# Ddx17 – Probable ATP-dependent RNA helicase DDX17 in Mus musculus (entries 1 to 234 of 469)

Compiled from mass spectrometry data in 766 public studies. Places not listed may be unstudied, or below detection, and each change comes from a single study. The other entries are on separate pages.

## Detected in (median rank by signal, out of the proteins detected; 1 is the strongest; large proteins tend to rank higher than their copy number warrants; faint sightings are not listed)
hepatoma cells | no. 120 of 8600 (1 study)
activated B cells | no. 140 of 7800 (2 studies, 130 to 160)
induced regulatory T cells | no. 110 of 3800 (1 study)
spermatocytes | no. 180 of 7000 (1 study)
cytotoxic T cells | no. 180 of 6600 (5 studies, 140 to 740)
kidney glomerulus | no. 230 of 8800 (1 study)
embryo head | no. 220 of 7400 (1 study)
neural progenitor cells | no. 120 of 2400 (3 studies, 77 to 390)
spleen B cells | no. 210 of 5900 (2 studies, 88 to 320)
neocortex | no. 200 of 5100 (1 study)
naive CD4+ T cells | no. 160 of 3500 (4 studies, 55 to 460)
retinal progenitor cells | no. 200 of 4700 (1 study)
naive CD8+ T cells | no. 210 of 4700 (2 studies, 130 to 280)
astrocytes | no. 250 of 6800 (2 studies, 180 to 320)
colon (Mus musculus with Citrobacter rodentium) | no. 220 of 4700 (1 study)
heart endothelial cells | no. 91 of 820 (1 study)
peritoneal exudate cells | no. 220 of 4700 (1 study)
cortical neurons (Mus musculus with West Nile virus) | no. 230 of 4800 (1 study)
bEnd.3 cells | no. 250 of 5300 (2 studies, 86 to 410)
somites | no. 300 of 7500 (1 study)
anterior presomitic mesoderm | no. 300 of 7500 (1 study)
forebrain excitatory neurons | no. 240 of 4700 (1 study)
posterior presomitic mesoderm | no. 310 of 7400 (1 study)
B cells | no. 280 of 6000 (3 studies, 220 to 700)
hematopoietic progenitor cells | no. 300 of 6600 (1 study)
preMegE bone marrow progenitors | no. 250 of 4200 (1 study)
kidney medullary cells | no. 250 of 4200 (1 study)
B16-F10 cells | no. 330 of 7400 (1 study)
lung endothelial cells | no. 120 of 900 (1 study)
neural retina | no. 310 of 6200 (2 studies, 290 to 330)
small cell lung cancer cells | no. 300 of 5700 (1 study)
glomeruli | no. 390 of 9700 (1 study)
head | no. 300 of 5800 (1 study)
MIN6 cells | no. 300 of 5600 (2 studies, 140 to 460)
ovary | no. 340 of 6900 (2 studies, 330 to 340)
KP-1 cells | no. 250 of 3600 (1 study)
retina | no. 250 of 3800 (14 studies, middle half 200 to 350)
type II pneumocytes | no. 170 of 1600 (1 study)
peritoneal mast cells | no. 290 of 4700 (1 study)
neuroblastoma tumor | no. 390 of 8200 (2 studies, 160 to 610)
fibroblasts | no. 340 of 6400 (2 studies, 300 to 380)
hematopoietic stem cells | no. 170 of 1500 (3 studies, 92 to 330)
round spermatids | no. 330 of 6100 (2 studies, 170 to 500)
spleen T cells | no. 250 of 3300 (1 study)
iKras PDAC cells | no. 320 of 5100 (1 study)
cortical GFP-negative cells | no. 280 of 3900 (2 studies, 230 to 330)
neural stem cells | no. 270 of 3600 (4 studies, 200 to 820)
natural killer cells | no. 320 of 4600 (1 study)
skeletal muscle endothelial cells | no. 140 of 810 (1 study)
microglia | no. 360 of 5600 (10 studies, middle half 230 to 510)
activated CD4+ T cells | no. 330 of 4600 (2 studies, 310 to 340)
inhibitory forebrain neurons | no. 300 of 3800 (1 study)
pluripotent stem cells | no. 410 of 7000 (1 study)
T cells | no. 350 of 5100 (4 studies, 170 to 740)
spinal cord stem cell cultures | no. 350 of 4900 (1 study)
tail tendon | no. 240 of 2300 (1 study)
preCFU-E bone marrow progenitors | no. 340 of 4400 (1 study)
E0771 cells | no. 400 of 6000 (1 study)
leukemia stem cells | no. 410 of 6100 (2 studies, 110 to 720)
embryonic cerebral cortex | no. 420 of 6200 (2 studies, 380 to 450)
LLC cells | no. 400 of 5500 (1 study)
large intestine | no. 460 of 7300 (1 study)
CLU177 cells | no. 350 of 4100 (1 study)
spermatogonia | no. 420 of 5900 (2 studies, 360 to 480)
B16 cells | no. 410 of 5600 (1 study)
rod photoreceptors | no. 180 of 1100 (1 study)
bone marrow pro/pre-B cells | no. 360 of 4200 (1 study)
CGR8 cells | no. 440 of 6000 (1 study)
MutuDC cells | no. 460 of 6400 (1 study)
thymus | no. 510 of 7800 (3 studies, 61 to 780)
spleen | no. 450 of 6100 (13 studies, middle half 350 to 810)
Th17 cells | no. 390 of 4600 (2 studies, 200 to 580)
glomerular endothelial cells | no. 370 of 4000 (1 study)
cortical neurons | no. 410 of 4900 (9 studies, middle half 250 to 650)
cortical thymic epithelial cells | no. 320 of 2900 (1 study)
mIMCD-3 cells | no. 420 of 5100 (2 studies, 380 to 460)
thalamus | no. 560 of 8800 (1 study)
muscle stem cells | no. 460 of 5900 (2 studies, 160 to 760)
colon epithelium (Mus musculus with Citrobacter rodentium) | no. 480 of 6300 (1 study)
mixed forebrain culture | no. 350 of 3300 (1 study)
pancreatic cancer organoids | no. 440 of 5100 (1 study)
cerebral microvessels | no. 300 of 2300 (1 study)
CD4+ T cells | no. 480 of 6100 (9 studies, middle half 400 to 620)
LM3 cells | no. 470 of 5800 (1 study)
lineage-negative bone marrow cells | no. 400 of 4000 (1 study)
cardiac outflow tract | no. 500 of 6200 (1 study)
CD8+ T cells | no. 500 of 6100 (14 studies, middle half 320 to 600)
MEF cells | no. 470 of 5100 (1 study)
blood progenitor cells | no. 620 of 8300 (1 study)
alveolar type 2 cells | no. 410 of 3700 (1 study)
cortical cultures | no. 350 of 2700 (2 studies, 130 to 580)
fetal liver HSPCs | no. 420 of 3800 (1 study)
activated splenocytes | no. 490 of 5000 (1 study)
liver sinusoidal endothelial cells | no. 570 of 6500 (1 study)
podocytes | no. 530 of 5500 (2 studies, 440 to 610)
AML12 cells | no. 440 of 3900 (2 studies, 320 to 560)
mammary tumor cells | no. 370 of 2700 (1 study)
gastruloids | no. 510 of 5000 (1 study)
Y1 cells | no. 420 of 3400 (1 study)
macrophages | no. 540 of 5500 (2 studies, 270 to 810)
mesangial cells | no. 430 of 3500 (1 study)
MH22a cells | no. 580 of 6300 (1 study)
midbrain | no. 520 of 5100 (1 study)
NIH-3T3 cells | no. 480 of 4300 (9 studies, middle half 420 to 600)
embryonic stem cells | no. 520 of 4900 (25 studies, middle half 390 to 610)
AML cells | no. 560 of 5600 (1 study)
skin fibroblasts | no. 550 of 5400 (1 study)
liver endothelial cells | no. 480 of 4100 (1 study)
kidney tubules | no. 580 of 6100 (2 studies, 580 to 590)
lymph node T cells | no. 630 of 7000 (1 study)
dorsal root ganglion macrophages | no. 330 of 1900 (1 study)
reprogrammed hepatocytes | no. 470 of 3800 (1 study)
pancreatic epithelial cells | no. 570 of 5400 (1 study)
NCU10K cells | no. 470 of 3600 (1 study)
marginal zone B cells | no. 550 of 4900 (1 study)
splenic marginal zone B cells | no. 550 of 4900 (1 study)
blastocyst | no. 510 of 4200 (5 studies, 93 to 740)
trachea | no. 290 of 1300 (1 study)
Th2 cells | no. 680 of 7200 (2 studies, 260 to 1100)
RAW264.7 cells (Mus musculus with Streptococcus suis) | no. 430 of 2800 (1 study)
Ba/F3 cells | no. 570 of 4900 (3 studies, 470 to 600)
blood basophils | no. 490 of 3700 (1 study)
glomerulus | no. 540 of 4200 (5 studies, 98 to 780)
cancer-associated fibroblasts | no. 620 of 5500 (1 study)
sublingual gland | no. 520 of 3900 (1 study)
IMG microglial cells | no. 740 of 7700 (2 studies, 710 to 780)
pre-B cells | no. 460 of 3000 (2 studies, 460 to 470)
pulmonary artery smooth muscle cells | no. 400 of 2200 (1 study)
BV-2 cells | no. 670 of 6000 (5 studies, 470 to 1200)
lung adenocarcinoma cells | no. 640 of 5500 (1 study)
dentate gyrus granule cell layer | no. 530 of 3700 (1 study)
cortical cultures (Mus musculus with Human alphaherpesvirus 1) | no. 550 of 4100 (1 study)
TtT/GF cells | no. 380 of 2000 (1 study)
ML-1 cells | no. 730 of 7000 (1 study)
diaphragm | no. 690 of 6100 (1 study)
lung tumor-derived cells | no. 380 of 1800 (1 study)
lung tumor | no. 630 of 5000 (2 studies, 250 to 1000)
back skin | no. 540 of 3600 (1 study)
bone marrow | no. 600 of 4400 (4 studies, 260 to 1200)
immortalized macrophages | no. 530 of 3400 (2 studies, 450 to 610)
KPK cells | no. 560 of 3700 (1 study)
forepaw | no. 550 of 3500 (1 study)
preosteoclasts | no. 690 of 5600 (1 study)
femur | no. 570 of 3700 (2 studies, 280 to 850)
granulosa cells | no. 530 of 3200 (1 study)
spinal cord macrophages | no. 850 of 8400 (1 study)
morula | no. 530 of 3300 (3 studies, 520 to 940)
testis | no. 700 of 5500 (8 studies, middle half 380 to 810)
Hoxb8 progenitor cells | no. 640 of 4800 (1 study)
LSK hematopoietic stem and progenitor cells | no. 370 of 1500 (1 study)
embryonic fibroblasts | no. 650 of 4700 (25 studies, middle half 470 to 780)
splenic CD4+ T cells | no. 390 of 1700 (1 study)
primary neurons | no. 920 of 9200 (1 study)
lung neutrophils | no. 610 of 4000 (2 studies, 520 to 700)
stomach | no. 850 of 7700 (3 studies, 500 to 1800)
EpH4 cells | no. 410 of 1800 (1 study)
embryo | no. 720 of 5400 (2 studies, 390 to 1100)
bone marrow inflammatory monocytes | no. 800 of 6700 (1 study)
spinal cord neural stem cells | no. 730 of 5400 (1 study)
forearm bone | no. 810 of 6400 (1 study)
kidney abscess (Mus musculus with Staphylococcus aureus) | no. 460 of 2100 (1 study)
T-cell blasts | no. 660 of 4100 (1 study)
pelvis | no. 800 of 6100 (1 study)
bone marrow monocytes | no. 660 of 4100 (1 study)
peritoneal macrophages | no. 850 of 6800 (1 study)
cortical projection neurons | no. 400 of 1400 (1 study)
bone marrow-derived macrophages | no. 690 of 4300 (12 studies, middle half 630 to 940)
pancreatic islets | no. 800 of 5700 (6 studies, 620 to 1000)
cone photoreceptors | no. 350 of 1100 (1 study)
lung fibroblasts | no. 910 of 7100 (1 study)
RAW264.7 cells | no. 670 of 3800 (6 studies, 140 to 940)
calvaria | no. 730 of 4600 (1 study)
gonadal adipose tissue | no. 870 of 6400 (1 study)
mini-oocytes | no. 850 of 6000 (1 study)
tenocytes | no. 860 of 6200 (1 study)
lymph node fibroblastic reticular cells | no. 580 of 2800 (1 study)
cardiac endothelial cells | no. 510 of 2100 (1 study)
bone marrow neutrophils | no. 680 of 3700 (4 studies, 450 to 790)
intestinal dendritic cells | no. 270 of 580 (1 study)
cortical astrocytes | no. 910 of 6500 (1 study)
cerebellum | no. 760 of 4500 (10 studies, middle half 710 to 1000)
alveolar macrophages | no. 720 of 4000 (1 study)
hepatocellular carcinoma tumor | no. 380 of 1100 (1 study)
C2C12 cells | no. 910 of 6100 (2 studies, 880 to 940)
submandibular gland | no. 730 of 3900 (1 study)
forebrain | no. 800 of 4700 (2 studies, 460 to 1200)
γδT17 cells | no. 920 of 6100 (1 study)
hepatocytes | no. 860 of 5300 (4 studies, 330 to 1500)
pancreas | no. 1000 of 7400 (2 studies, 620 to 1400)
colon crypt stem cells | no. 480 of 1600 (1 study)
hippocampal neurons | no. 1100 of 8000 (1 study)
intestinal epithelial cells | no. 1000 of 7300 (1 study)
intestinal juice | no. 230 of 360 (1 study)
primary myoblasts | no. 860 of 5000 (2 studies, 660 to 1100)
N9 microglia | no. 970 of 6300 (1 study)
jejunum | no. 900 of 5400 (3 studies, 610 to 1400)
colon epithelial cells | no. 840 of 4700 (5 studies, 650 to 1400)
prefrontal cortex | no. 940 of 5600 (4 studies, 860 to 1400)
abscess interface (Mus musculus with Staphylococcus aureus) | no. 590 of 2200 (1 study)
J774A.1 cells | no. 710 of 3200 (2 studies, 290 to 1100)
distal colon | no. 970 of 6000 (1 study)
monocytic MDSCs | no. 550 of 1900 (1 study)
Hoxb8-FL cells | no. 650 of 2600 (1 study)
lung | no. 930 of 5400 (20 studies, middle half 660 to 1400)
liver-recruited macrophages | no. 860 of 4600 (1 study)
BMA3.1A7 cells | no. 950 of 5500 (1 study)
osteoclasts | no. 750 of 3400 (1 study)
immortalized bone marrow-derived macrophages | no. 850 of 4400 (5 studies, 510 to 1200)
cultured microglia | no. 1100 of 7000 (1 study)
RIL-175 cells | no. 560 of 1900 (1 study)
J774A.1 cells (Mus musculus with Mycobacterium smegmatis) | no. 270 of 430 (1 study)
small intestine | no. 1000 of 6000 (2 studies, 520 to 1500)
activated T cells | no. 630 of 2300 (1 study)
colon secretory progenitor cells | no. 440 of 1100 (1 study)
proximal colon | no. 1000 of 5900 (1 study)
splenic red pulp macrophages | no. 1100 of 6400 (1 study)
cecal submucosal edema | no. 610 of 2100 (1 study)
pericytes | no. 980 of 5000 (1 study)
colon absorptive progenitor cells | no. 560 of 1600 (1 study)
hippocampal CA pyramidal cell layer | no. 850 of 3800 (1 study)
pancreatic cancer cells | no. 1200 of 7100 (1 study)
muscle satellite cells | no. 720 of 2700 (1 study)
NSC-34 cells | no. 1100 of 6300 (1 study)
intestinal organoids | no. 950 of 4600 (3 studies, 610 to 980)
aortic arch | no. 620 of 1900 (2 studies, 410 to 840)
Paneth cells (Mus musculus with Salmonella enterica) | no. 960 of 4600 (1 study)
gastric epithelial cells | no. 940 of 4400 (1 study)
CT26 cells | no. 660 of 2100 (1 study)
olfactory bulb | no. 870 of 3600 (3 studies, 700 to 910)
colon tuft cells | no. 410 of 830 (1 study)
thoracic aorta | no. 1300 of 7900 (1 study)
aorta | no. 920 of 4000 (4 studies, 390 to 1600)
brain endothelial cells | no. 810 of 3100 (7 studies, 100 to 1500)
Paneth cells | no. 990 of 4600 (1 study)